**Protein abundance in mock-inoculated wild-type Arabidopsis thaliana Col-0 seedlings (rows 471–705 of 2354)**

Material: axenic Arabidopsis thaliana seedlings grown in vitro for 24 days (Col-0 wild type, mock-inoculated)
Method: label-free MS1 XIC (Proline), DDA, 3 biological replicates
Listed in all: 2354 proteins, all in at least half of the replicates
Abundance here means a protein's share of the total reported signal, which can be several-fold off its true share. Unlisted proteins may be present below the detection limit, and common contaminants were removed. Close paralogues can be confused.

HSP70-9 – Heat shock 70 kDa protein 9, mitochondrial — 0.031%
SDH – Sorbitol dehydrogenase — 0.031%
PAE7 – Pectin acetylesterase 7 — 0.031%
rpl14 – Large ribosomal subunit protein uL14c — 0.031%
P23-1 – Co-chaperone protein p23-1 — 0.031%
TUBA1 – Tubulin alpha-1 chain — 0.031%
AED3 – Aspartyl protease AED3 — 0.031%
GSH1 – Glutamate--cysteine ligase, chloroplastic — 0.031%
CRD1 – Magnesium-protoporphyrin IX monomethyl ester [oxidative] cyclase, chloroplastic — 0.031%
CRT1 – Calreticulin-1 — 0.03%
CAC2 – Biotin carboxylase, chloroplastic — 0.03%
NSP4 – Thiohydroximate-O-sulfate sulfur/sulfate-lyase (nitrile-forming) NSP4 — 0.03%
PIP1-1 – Aquaporin PIP1-1 — 0.03%
CYP38 – Peptidyl-prolyl cis-trans isomerase CYP38, chloroplastic — 0.03%
PSAH2 – Photosystem I reaction center subunit VI-2, chloroplastic — 0.03%
SBP2 – Selenium-binding protein 2 — 0.03%
RPS13 – Small ribosomal subunit protein uS13c — 0.029%
PSAH1 – Photosystem I reaction center subunit VI-1, chloroplastic — 0.029%
PER34 – Peroxidase 34 — 0.029%
PGM2 – Probable 2,3-bisphosphoglycerate-independent phosphoglycerate mutase 2 — 0.029%
GSTL3 – Glutathione S-transferase L3 — 0.029%
OPR2 – 12-oxophytodienoate reductase 2 — 0.028%
RPL7D – Large ribosomal subunit protein uL30w — 0.028%
RPS15A – Small ribosomal subunit protein uS19u — 0.028%
DXR – 1-deoxy-D-xylulose 5-phosphate reductoisomerase, chloroplastic — 0.028%
At5g59870 – Probable histone H2A.7 — 0.028%
HOL1 – Thiocyanate methyltransferase 1 — 0.028%
BCA4 – Beta carbonic anhydrase 4 — 0.028%
PIP1-2 – Aquaporin PIP1-2 — 0.028%
JAL34 – Jacalin-related lectin 34 — 0.028%
ASN2 – Asparagine synthetase [glutamine-hydrolyzing] 2 — 0.028%
At4g34450 – Coatomer subunit gamma — 0.028%
PMDH1 – Malate dehydrogenase 1, peroxisomal — 0.028%
TIC110 – Protein TIC110, chloroplastic — 0.028%
At1g75280 – Isoflavone reductase homolog P3 — 0.027%
rps18 – Small ribosomal subunit protein bS18c — 0.027%
IMDH1 – 3-isopropylmalate dehydrogenase 1, chloroplastic — 0.027%
At4g02530 – Thylakoid lumenal 16.5 kDa protein, chloroplastic — 0.027%
GSTF6 – Glutathione S-transferase F6 — 0.027%
RPL30C – Large ribosomal subunit protein eL30x — 0.027%
RPS25B – Small ribosomal subunit protein eS25y — 0.027%
At1g78820 – EP1-like glycoprotein 1 — 0.027%
YchF1 – Obg-like ATPase 1 — 0.027%
RPL18AC – Large ribosomal subunit protein eL20x — 0.027%
RPS26B – Small ribosomal subunit protein eS26z — 0.027%
PGDH3 – D-3-phosphoglycerate dehydrogenase 3, chloroplastic — 0.027%
MET1 – Protein MET1, chloroplastic — 0.027%
PGI1 – Glucose-6-phosphate isomerase 1, chloroplastic — 0.027%
PSB27-1 – Photosystem II repair protein PSB27-H1, chloroplastic — 0.027%
GEP – Probable glutamyl endopeptidase, chloroplastic — 0.027%
RPL26A – Large ribosomal subunit protein uL24z — 0.027%
RPL28C – Large ribosomal subunit protein eL28y — 0.027%
GLL23 – Inactive GDSL esterase/lipase-like protein 23 — 0.027%
DIT1 – Dicarboxylate transporter 1, chloroplastic — 0.027%
At5g66530 – Galactose mutarotase-like superfamily protein — 0.026%
MPPalpha1 – Probable mitochondrial-processing peptidase subunit alpha-1, mitochondrial — 0.026%
RABD2B – Ras-related protein RABD2b — 0.026%
GSTU24 – Glutathione S-transferase U24 — 0.026%
PIP1-3 – Aquaporin PIP1-3 — 0.026%
At1g78850 – EP1-like glycoprotein 3 — 0.026%
IMDH3 – 3-isopropylmalate dehydrogenase 3, chloroplastic — 0.026%
At1g24360 – 3-oxoacyl-[acyl-carrier-protein] reductase, chloroplastic — 0.026%
At5g26280 – TRAF-like family protein — 0.026%
GAD2 – Glutamate decarboxylase 2 — 0.026%
VDAC2 – Mitochondrial outer membrane protein porin 2 — 0.026%
PRF2 – Profilin-2 — 0.026%
psaC – Photosystem I iron-sulfur center — 0.026%
RPL34C – Large ribosomal subunit protein eL34x — 0.026%
ALAAT1 – Alanine aminotransferase 1, mitochondrial — 0.026%
RPL30B – Large ribosomal subunit protein eL30y — 0.026%
APT1 – Adenine phosphoribosyltransferase 1, chloroplastic — 0.026%
RFS6 – Probable galactinol--sucrose galactosyltransferase 6 — 0.025%
CP33 – RNA-binding protein CP33, chloroplastic — 0.025%
ACR11 – ACT domain-containing protein ACR11 — 0.025%
RPS17B – Small ribosomal subunit protein eS17y — 0.025%
XYLA – Xylose isomerase — 0.025%
At3g08740 – elongation factor P (EF-P) family protein — 0.025%
VHA-C – V-type proton ATPase subunit C — 0.025%
FKBP13 – Peptidyl-prolyl cis-trans isomerase FKBP13, chloroplastic — 0.025%
RPS10A – Small ribosomal subunit protein eS10z — 0.025%
RPS20 – Small ribosomal subunit protein bS20c — 0.025%
ALDH7B4 – Aldehyde dehydrogenase family 7 member B4 — 0.025%
GSTF7 – Glutathione S-transferase F7 — 0.025%
THFS – Formate--tetrahydrofolate ligase — 0.025%
LHCB4.3 – Chlorophyll a-b binding protein CP29.3, chloroplastic — 0.025%
RPL27AB – Large ribosomal subunit protein uL15y — 0.025%
MTHFR2 – Methylenetetrahydrofolate reductase (NADH) 2 — 0.025%
PDH-E1 ALPHA – Pyruvate dehydrogenase E1 component subunit alpha-3, chloroplastic — 0.025%
At5g27670 – Probable histone H2A.5 — 0.025%
UGD2 – UDP-glucose 6-dehydrogenase 2 — 0.025%
VTE3 – 2-methyl-6-phytyl-1,4-hydroquinone methyltransferase, chloroplastic — 0.025%
At5g19510 – Elongation factor 1-beta 2 — 0.025%
OMT1 – Flavone 3'-O-methyltransferase 1 — 0.025%
RPS23A – Small ribosomal subunit protein uS12z — 0.025%
APXS – L-ascorbate peroxidase S, chloroplastic/mitochondrial — 0.025%
GPX2 – Probable glutathione peroxidase 2 — 0.025%
At1g52740 – Probable histone H2A variant 3 — 0.024%
JAL35 – Jacalin-related lectin 35 — 0.024%
CLPB4 – Chaperone protein ClpB4, mitochondrial — 0.024%
GLT1 – Glutamate synthase 1 [NADH], chloroplastic — 0.024%
RIDA – Reactive Intermediate Deaminase A, chloroplastic — 0.024%
CURT1A – Protein CURVATURE THYLAKOID 1A, chloroplastic — 0.024%
PATL2 – Patellin-2 — 0.024%
UBA1 – Ubiquitin-activating enzyme E1 1 — 0.024%
ELF5A-2 – Eukaryotic translation initiation factor 5A-2 — 0.024%
At1g04420 – NAD(P)-linked oxidoreductase superfamily protein — 0.024%
At1g51060 – Probable histone H2A.1 — 0.024%
At2g38810 – Probable histone H2A variant 2 — 0.024%, detected in 2 of 3
OOP – Organellar oligopeptidase A, chloroplastic/mitochondrial — 0.024%
NIT2 – Nitrilase 2 — 0.024%
RGGC – RGG repeats nuclear RNA binding protein C — 0.024%
At3g24170 – Glutathione reductase, cytosolic — 0.024%
RPL19A – Large ribosomal subunit protein eL19x — 0.024%
IIL1 – 3-isopropylmalate dehydratase large subunit, chloroplastic — 0.024%
APS3 – ATP-sulfurylase 3, chloroplastic — 0.024%
PER32 – Peroxidase 32 — 0.023%
PIP2-1 – Aquaporin PIP2-1 — 0.023%
RPL36C – Large ribosomal subunit protein eL36x — 0.023%
ENODL2 – Early nodulin-like protein 2 — 0.023%
BTR1 – Protein BTR1 — 0.023%
CHLD – Magnesium-chelatase subunit ChlD, chloroplastic — 0.023%
GSL-OH – Probable 2-oxoacid dependent dioxygenase — 0.023%
rps15 – Small ribosomal subunit protein uS15c — 0.023%
APM1 – Aminopeptidase M1 — 0.023%
PAD1 – Proteasome subunit alpha type-7-A — 0.023%
CCT1 – T-complex protein 1 subunit alpha — 0.023%
EMB2360 – Glutathione reductase, chloroplastic — 0.023%
RPT3 – 26S proteasome regulatory subunit 6B homolog — 0.023%
At4g24830 – Argininosuccinate synthase, chloroplastic — 0.023%
At1g08880 – Probable histone H2AXa — 0.023%
PKP2 – Plastidial pyruvate kinase 2 — 0.022%
At2g34460 – Uncharacterized protein At2g34460, chloroplastic — 0.022%
RPL36B – Large ribosomal subunit protein eL36y — 0.022%
RPL10AA – Large ribosomal subunit protein uL1z — 0.022%
At2g31390 – Probable fructokinase-1 — 0.022%
UGD3 – UDP-glucose 6-dehydrogenase 3 — 0.022%
At3g52990 – Pyruvate kinase family protein — 0.022%
At1g17220 – Translation initiation factor IF-2, chloroplastic — 0.022%
At2g35410 – RNA-binding (RRM/RBD/RNP motifs) family protein — 0.022%
At5g07030 – Eukaryotic aspartyl protease family protein — 0.022%
PURA – Adenylosuccinate synthetase, chloroplastic — 0.022%
APS2 – ATP sulfurylase 2 — 0.022%
PAP3 – Probable plastid-lipid-associated protein 3, chloroplastic — 0.022%
RPL9D – Large ribosomal subunit protein uL6x — 0.022%
FFC – Signal recognition particle subunit SRP54, chloroplastic — 0.022%
NIA2 – Nitrate reductase [NADH] 2 — 0.022%
At2g45180 – Bifunctional inhibitor/lipid-transfer protein/seed storage 2S albumin superfamily protein — 0.022%
NIT3 – Nitrilase 3 — 0.022%
RPS12A – Small ribosomal subunit protein eS12z — 0.022%
SPDSYN1 – Spermidine synthase 1 — 0.022%
GLYR1 – Glyoxylate/succinic semialdehyde reductase 1 — 0.022%
PAP4 – Probable plastid-lipid-associated protein 4, chloroplastic — 0.021%
AOC2 – Allene oxide cyclase 2, chloroplastic — 0.021%
PRXIIB – Peroxiredoxin-2B — 0.021%
ALATS – Alanine--tRNA ligase — 0.021%
PPD6 – PsbP domain-containing protein 6, chloroplastic — 0.021%
CRT2 – Calreticulin-2 — 0.021%
RPL18 – Large ribosomal subunit protein uL18c — 0.021%
rpl16 – Large ribosomal subunit protein uL16c — 0.021%
CLPP5 – ATP-dependent Clp protease proteolytic subunit 5, chloroplastic — 0.021%
At5g19440 – NAD(P)-binding Rossmann-fold superfamily protein — 0.021%
CLPD – Chaperone protein ClpD, chloroplastic — 0.021%
PKP1 – Plastidial pyruvate kinase 1, chloroplastic — 0.021%
LTA2 – Dihydrolipoyllysine-residue acetyltransferase component 4 of pyruvate dehydrogenase complex, chloroplastic — 0.021%
CURT1B – Protein CURVATURE THYLAKOID 1B, chloroplastic — 0.021%
EMB3003 – Dihydrolipoyllysine-residue acetyltransferase component 5 of pyruvate dehydrogenase complex, chloroplastic — 0.021%
rps11 – Small ribosomal subunit protein uS11c — 0.021%
RPL27C – Large ribosomal subunit protein eL27x — 0.021%
CHLM – Magnesium protoporphyrin IX methyltransferase, chloroplastic — 0.02%
SFGH – S-formylglutathione hydrolase — 0.02%
SECA1 – Protein translocase subunit SECA1, chloroplastic — 0.02%
ACLB-1 – ATP-citrate synthase beta chain protein 1 — 0.02%
RPL28A – Large ribosomal subunit protein eL28z — 0.02%
ACT5 – Putative actin-5 — 0.02%
KAS1 – 3-oxoacyl-[acyl-carrier-protein] synthase I, chloroplastic — 0.02%
CYP18-3 – Peptidyl-prolyl cis-trans isomerase CYP18-3 — 0.02%
SPDSYN2 – Spermidine synthase 2 — 0.02%
At1g62780 – unknown protein — 0.02%
RABE1C – Ras-related protein RABE1c — 0.02%
SVR3 – Putative elongation factor TypA-like SVR3, chloroplastic — 0.02%
ADF3 – Actin-depolymerizing factor 3 — 0.02%
SSU1 – 3-isopropylmalate dehydratase small subunit 1 — 0.02%
TS1 – Threonine synthase 1, chloroplastic — 0.02%
TOC75-3 – Protein TOC75-3, chloroplastic — 0.02%
RPS10 – Small ribosomal subunit protein uS10c — 0.02%
At1g09310 – Protein of unknown function, DUF538 — 0.02%
XTH24 – Xyloglucan endotransglucosylase/hydrolase protein 24 — 0.02%
RPS27A – Small ribosomal subunit protein eS27z — 0.019%
PEX11D – Peroxisomal membrane protein 11D — 0.019%
PAA1 – Proteasome subunit alpha type-6-A — 0.019%
RPS19A – Small ribosomal subunit protein eS19z — 0.019%
RPT6A – 26S proteasome regulatory subunit 8 homolog A — 0.019%
DIM – Delta(24)-sterol reductase — 0.019%
CSY4 – Citrate synthase 4, mitochondrial — 0.019%
GDH3 – Glycine cleavage system H protein 3, mitochondrial — 0.019%
NTRC – NADPH-dependent thioredoxin reductase 3 — 0.019%
At4g19880 – Glutathione S-transferase family protein — 0.019%
AXS2 – UDP-D-apiose/UDP-D-xylose synthase 2 — 0.019%
CCT7 – T-complex protein 1 subunit eta — 0.019%
At2g36580 – Pyruvate kinase family protein — 0.019%
RPL19C – Large ribosomal subunit protein eL19y — 0.019%
PLAT1 – PLAT domain-containing protein 1 — 0.019%
At4g18810 – NAD(P)-binding Rossmann-fold superfamily protein — 0.019%
RPT5A – 26S proteasome regulatory subunit 6A homolog A — 0.019%
ISPG – 4-hydroxy-3-methylbut-2-en-1-yl diphosphate synthase (ferredoxin), chloroplastic — 0.019%
At3g11930 – Adenine nucleotide alpha hydrolases-like superfamily protein — 0.019%
ATPC – ATP synthase subunit gamma, mitochondrial — 0.019%
GLN1-1 – Glutamine synthetase cytosolic isozyme 1-1 — 0.019%
CLPB3 – Chaperone protein ClpB3, chloroplastic — 0.019%
LAP3 – Leucine aminopeptidase 3, chloroplastic — 0.019%
FQR1 – NAD(P)H dehydrogenase (quinone) FQR1 — 0.019%
PLAT2 – PLAT domain-containing protein 2 — 0.019%
NDPK2 – Nucleoside diphosphate kinase II, chloroplastic — 0.019%
PAD2 – Proteasome subunit alpha type-7-B — 0.018%
ACLB-2 – ATP-citrate synthase beta chain protein 2 — 0.018%
PDIL1-2 – Protein disulfide isomerase-like 1-2 — 0.018%
At1g41830 – SKU5-similar 6 — 0.018%
AKR4C8 – Aldo-keto reductase family 4 member C8 — 0.018%
At2g19940 – Probable N-acetyl-gamma-glutamyl-phosphate reductase, chloroplastic — 0.018%
VHA-a3 – V-type proton ATPase subunit a3 — 0.018%
RPS12C – Small ribosomal subunit protein eS12y — 0.018%
UGT75B1 – UDP-glycosyltransferase 75B1 — 0.018%
At1g29670 – GDSL esterase/lipase At1g29670 — 0.018%
TSN1 – Ribonuclease TUDOR 1 — 0.018%
RPS19B – Small ribosomal subunit protein eS19y — 0.018%
CLPT2 – ATP-dependent Clp protease ATP-binding subunit CLPT2, chloroplastic — 0.018%
CHLH – Magnesium-chelatase subunit ChlH, chloroplastic — 0.018%
At2g27680 – NAD(P)-linked oxidoreductase superfamily protein — 0.018%
CYOP – Probable cytosolic oligopeptidase A — 0.018%
CLPT1 – ATP-dependent Clp protease ATP-binding subunit CLPT1, chloroplastic — 0.018%
DUT – Deoxyuridine 5'-triphosphate nucleotidohydrolase — 0.018%
BOU – Mitochondrial carnitine/acylcarnitine carrier-like protein — 0.018%
UGD4 – UDP-glucose 6-dehydrogenase 4 — 0.018%
RPS24A – Small ribosomal subunit protein eS24z — 0.018%
EBP1 – ERBB-3 BINDING PROTEIN 1 — 0.018%